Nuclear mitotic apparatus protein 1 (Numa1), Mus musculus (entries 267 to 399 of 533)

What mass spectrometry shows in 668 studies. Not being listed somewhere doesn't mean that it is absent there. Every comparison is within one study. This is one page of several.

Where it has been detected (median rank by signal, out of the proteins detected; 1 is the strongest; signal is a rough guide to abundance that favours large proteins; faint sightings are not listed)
  adipose tissue [rank 2300 of 6500 (1 study)]
  calvarial osteoblasts [rank 2000 of 4800 (1 study)]
  soleus muscle [rank 2000 of 4900 (4 studies, 920 to 2200)]
  1-cell embryo [rank 1400 of 2500 (1 study)]
  hippocampus [rank 2000 of 4900 (20 studies, middle half 1500 to 2700)]
  aortic root [rank 1500 of 2400 (1 study)]
  synovial fluid [rank 1300 of 2000 (1 study)]
  Pfa1 embryonic fibroblasts [rank 1300 of 1900 (1 study)]
  late 1-cell embryo [rank 2200 of 5200 (2 studies, 1800 to 2600)]
  sperm [rank 1900 of 4200 (3 studies, 1800 to 2100)]
  MII oocytes [rank 2200 of 5200 (2 studies, 1800 to 2500)]
  right ventricle [rank 2200 of 4900 (3 studies, 1800 to 2600)]
  hypothalamus [rank 2500 of 6300 (5 studies, 1400 to 4600)]
  skeletal muscle [rank 1900 of 3700 (5 studies, 510 to 2300)]
  gonadal white adipocytes [rank 2800 of 7600 (1 study)]
  muscle-tendon junction [rank 1900 of 3400 (1 study)]
  late 2-cell embryo [rank 2500 of 5200 (2 studies, 2400 to 2700)]
  striatum [rank 2700 of 6100 (6 studies, 380 to 3700)]
  full-grown oocytes [rank 2300 of 3800 (2 studies)]
  frontal cortex [rank 2800 of 5400 (2 studies, 2500 to 3200)]
  cultured hippocampal neurons [rank 2700 of 4400 (1 study)]
  nucleus accumbens [rank 3000 of 5400 (1 study)]
  cortico-hippocampal neurons [rank 2600 of 4000 (1 study)]
  dentate gyrus [rank 2600 of 3800 (2 studies, 1900 to 3200)]
  cortex [rank 2700 of 4200 (1 study)]
  hippocampal neurons [rank 4000 of 7300 (2 studies, 3600 to 4400)]

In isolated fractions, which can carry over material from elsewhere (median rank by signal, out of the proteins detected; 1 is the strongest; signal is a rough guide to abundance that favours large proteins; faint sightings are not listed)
  forebrain excitatory neurons, nucleus [rank 20 of 2100 (1 study)]
  early differentiated embryonic stem cells, chromatin [rank 46 of 4200 (1 study)]
  epiblast stem cells, chromatin [rank 55 of 4000 (1 study)]
  brain, pericentric heterochromatin [rank 56 of 2800 (1 study)]
  embryonic stem cells, nuclear extract [rank 64 of 3200 (2 studies, 24 to 100)]
  liver, nucleus [rank 76 of 2800 (1 study)]
  liver, pericentric heterochromatin [rank 77 of 2100 (1 study)]
  pancreas, soluble fraction [rank 140 of 4000 (1 study)]
  embryonic stem cells, chromatin [rank 130 of 3400 (6 studies, 40 to 530)]
  brain, nucleus [rank 140 of 3100 (1 study)]
  embryonic stem cells, mitotic chromosomes [rank 140 of 3100 (1 study)]
  embryonic stem cells, nucleus [rank 210 of 4200 (3 studies, 91 to 440)]
  C2C12 cells, nucleus [rank 270 of 5800 (1 study)]
  iKras PDAC cells, OOPS organic phase [rank 180 of 2600 (1 study)]
  pluripotent stem cells, chromatin [rank 310 of 5600 (1 study)]
  liver, post-nuclear supernatant [rank 290 of 3800 (1 study)]
  MH-S cells, extracellular vesicles [rank 330 of 4300 (1 study)]
  embryonic fibroblasts, chromatin gradient fraction 5 [rank 120 of 570 (1 study)]
  induced regulatory T cells, cell surface [rank 260 of 2400 (1 study)]
  prostate dorsolateral lobe, extracellular matrix [rank 190 of 1200 (1 study)]
  heart, membranes [rank 400 of 4900 (1 study)]
  embryonic fibroblasts, chromatin gradient fraction 4 [rank 250 of 1900 (1 study)]
  iKras PDAC cells, RNA-bound proteins (OOPS interface) [rank 280 of 2200 (1 study)]
  cerebral cortex, synaptoneurosomes [rank 580 of 8600 (1 study)]
  heart, decellularized extracellular matrix [rank 340 of 2600 (1 study)]
  pachytene/diplotene/diakinesis spermatocytes, chromatin [rank 320 of 2000 (1 study)]
  heart left ventricle, soluble fraction [rank 480 of 3800 (1 study)]
  bone marrow, cytoplasm [rank 690 of 7300 (1 study)]
  mesothelial cells, membranes [rank 640 of 6000 (1 study)]
  leptotene/zygotene spermatocytes, chromatin [rank 350 of 1700 (1 study)]
  embryonic stem cells, acid-extracted histones [rank 300 of 1200 (1 study)]
  primary hepatocytes, insoluble fraction [rank 410 of 2200 (1 study)]
  embryonic stem cells, cytosol [rank 510 of 3300 (1 study)]
  spinal cord, insoluble fraction [rank 560 of 3800 (1 study)]
  8661 pancreatic cancer cells, culture medium [rank 480 of 2600 (1 study)]
  cortical cultures, culture medium (Mus musculus with Human alphaherpesvirus 1) [rank 490 of 2600 (1 study)]
  bone marrow, membranes [rank 970 of 8500 (1 study)]
  neocortex, polysomes [rank 470 of 2000 (1 study)]
  retina outer nuclear layer, outer nuclear layer [rank 600 of 3200 (1 study)]
  cortical cultures, culture medium [rank 550 of 2500 (1 study)]
  neocortex, 80S ribosomes [rank 560 of 2200 (1 study)]
  bone marrow-derived dendritic cells, phagosomes [rank 580 of 2300 (1 study)]
  small intestinal epithelial cells, membranes [rank 1000 of 6400 (1 study)]
  E0771 LM2 cells, plasma membrane [rank 770 of 3300 (1 study)]
  liver, extracellular matrix [rank 720 of 2800 (1 study)]
  RAW264.7 cells, phagosomes [rank 720 of 2800 (1 study)]
  bone marrow neutrophils, neutrophil extracellular traps [rank 1000 of 4600 (1 study)]
  liver, nuclear extract [rank 1200 of 6500 (1 study)]
  lung, nuclear extract [rank 1300 of 7400 (1 study)]
  T-cell blasts, T-cell immunological synaptosomes [rank 890 of 3300 (1 study)]
  stem cells, chromatin [rank 1000 of 4300 (1 study)]
  T-cell blasts, exosomes [rank 910 of 3100 (1 study)]
  kidney, nuclear extract [rank 1400 of 7200 (1 study)]
  brain microvessels, microvascular fragments [rank 1600 of 9100 (1 study)]
  brown adipose tissue, mitochondria [rank 1200 of 4300 (1 study)]

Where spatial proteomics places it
  nucleus, including nuclear pore complex [cortical neurons]
  nuclear pore complex/nuclear [primary neurons]

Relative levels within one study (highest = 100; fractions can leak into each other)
  left atrium 100, right atrium 99, left ventricle 49, right ventricle 30
  glomerular endothelial cells 100, mesangial cells 77, podocytes 45
  spleen 100, lung 56, kidney 56, cerebellum 48, down to heart 21
  lung 100, spleen 3, kidney 1, thymus 1
  blastocyst 100, MII oocytes 54, late 1-cell embryo 52, late 2-cell embryo 34, down to morula 27
  tendon 100, muscle-tendon junction 36, skeletal muscle 31
  microglia 100, cultured microglia 16, BV-2 cells 6
  bone marrow 100, spleen 95, lung 92, large intestine 76, down to brain 32
  paw skin 100, sciatic nerve 33, dorsal root ganglion 18, dorsal spinal cord 7
  fractions of neural stem cells: nucleus 100, whole 9, cytosol 6
  cerebellum 100, olfactory bulb 60, hippocampus 41, septum 40, down to frontal cortex 35

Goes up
  trametinib plus nintedanib (3 days) vs untreated, in secreted proteins in concentrated culture supernatant of mouse 9091 pancreatic cancer cells: 40× (n=3)
  trametinib plus nintedanib (7 days) vs untreated, in secreted proteins in concentrated culture supernatant of mouse 9091 pancreatic cancer cells: 57× (n=3)
  blastocyst vs full-grown oocyte, in blastocysts from C57BL/6J female x PWK/PhJ male mice, cultured in vitro from 8-cell embryos vs full-grown oocytes of C57BL/6J female mice: 54× (n=2)
  sorafenib vs DMSO, in C2C12 mouse myotubes: 1.8× (n=3)
  CRM12 C. rodentium-attached cells (6 dpi) vs uninfected, in EpCAM+ colonic epithelial cells sorted from distal colon of C57BL/6 mice: 1.4× (n=3)
  8 weeks high-fat diet vs 8 weeks regular chow, in epididymal visceral white adipose tissue of mice: 4.9× (n=5)
  4 weeks high-fat diet then 4 weeks chow vs 8 weeks regular chow, in epididymal visceral white adipose tissue of mice: 7.1× (n=5)
  unilateral ureteral obstruction vs sham operation, in kidney of adult mice: 3.8× (n=5)
  postnatal day 30 vs postnatal day 1, wild type, in whole lenses of postnatal day 30 C57BL/6J mice vs whole lenses of postnatal day 1 C57BL/6J mice: 1.4× (n=3)
  advanced NASH (fibrotic) vs normal, in liver of mice: 1.5× (n=8)
  4F mini-oocytes (day 21) vs in vivo fully grown oocytes, in oocyte-like cells (mini-oocytes) induced in culture from mouse embryonic stem cells vs fully grown oocytes collected from ovaries of mice: 3.4× (n=3)
  8F mini-oocytes (day 21) vs in vivo fully grown oocytes, in oocyte-like cells (mini-oocytes) induced in culture from mouse embryonic stem cells vs fully grown oocytes collected from ovaries of mice: 2.6× (n=3)
  24 h 2D culture of primary hepatocytes vs whole liver, in primary hepatocytes isolated from liver of adult male C57BL/6NTac mice and 2D-cultured vs liver of adult male C57BL/6NTac mice: 4.8× (n=8)
  smooth muscle-specific LRP1 knockout vs wild type, in superior mesenteric artery of 14-week-old mice: 2× (n=4)
  human aromatase overexpression (AROM+) vs wild type, in testis of 11-month-old male mice: 2× (n=3)

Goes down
  low-quality vs standard-quality feeder layer, medium at 16 h, in conditioned medium of lethally irradiated mouse 3T3-J2 fibroblast feeder cells: 11× (n=3)
  LPS + IL-4 stimulation vs naive, in primary B cells from mouse lymph nodes, activated in culture: 2.1× (n=3)
  activated vs naive, in primary B cells from mouse lymph nodes: 2× (n=3)
  LPS and IL-4 (24 h) vs naive, in CD19+ B cells sorted from lymph nodes of adult C57BL/6 mice: 1.8× (n=3)
  anti-CD40 + IL-4 (40 h) vs naive, in B cells purified from lymph nodes of adult C57BL/6 mice: 1.8× (n=3)
  anti-IgM (40 h) vs naive, in B cells purified from lymph nodes of adult C57BL/6 mice: 1.8× (n=3)
  anti-IgM + anti-CD40 (40 h) vs naive, in B cells purified from lymph nodes of adult C57BL/6 mice: 2.3× (n=3)
  anti-IgM + anti-CD40 + IL-4 (40 h) vs naive, in B cells purified from lymph nodes of adult C57BL/6 mice: 2.3× (n=3)
  anti-IgM + IL-4 (40 h) vs naive, in B cells purified from lymph nodes of adult C57BL/6 mice: 2.1× (n=3)
  Compound 27 Elovl1 inhibitor (5 days) vs vehicle, in cytoplasmic fraction of bone marrow cells from INR leukemic mice co-cultured with bone marrow endothelial cells: 1.8× (n=3)
  Compound 27 Elovl1 inhibitor (7 days) vs vehicle, in membrane fraction of bone marrow cells from INR leukemic mice co-cultured with bone marrow endothelial cells: 3.3× (n=3)
  CD3/CD28 activation for 24 h vs non-stimulated, empty vector, in primary CD4+ T cells from mice transduced with an empty vector: 1.6× (n=4)
  CD3/CD28 activation for 48 h vs non-stimulated, empty vector, in primary CD4+ T cells from mice transduced with an empty vector: 1.9× (n=4)
  CD3/CD28 stimulation for 48 h vs not stimulated, Foxk1 knockout, in CD8+ T cells from wild-type mice: 2.4× (n=4)
  DSS colitis day 80 vs healthy, in decellularized extracellular matrix of colon from mice: 1.8× (n=5)
  ZNG1 mutant vs wild type, both with Beng50, in cultured mouse cells with mutant ZNG1 vs cultured mouse cells with wild-type ZNG1: 1.5× (n=4)
  4 weeks vs 1 week of age, in kidney of C57BL/6J mice: 1.9× (n=10)
  ethanol vs untreated, in wild-type cells, in mouse kidney medullary (KM) cells: 1.6× (n=3)
  late 2-cell embryo vs late 1-cell embryo, in mouse oocytes and preimplantation embryos: 1.6× (n=3)
  postnatal day 1 vs embryonic day 15.5, wild type, in whole lenses of postnatal day 1 C57BL/6J mice vs whole lenses of embryonic day 15.5 C57BL/6J mice: 1.3× (n=3)
  4 weeks vs 1 week of age, in liver of C57BL/6J mice: 1.6× (n=10)
  bleomycin vs saline, in Vcan heterozygous mice, in lung tissue of mice: 1.7× (n=3)
  IgE and IL-4 vs untreated, in cultured primary mouse mast cells: 1.6× (n=4)
  IL-4 and IL-33 vs untreated, in cultured primary mouse mast cells: 1.5× (n=4)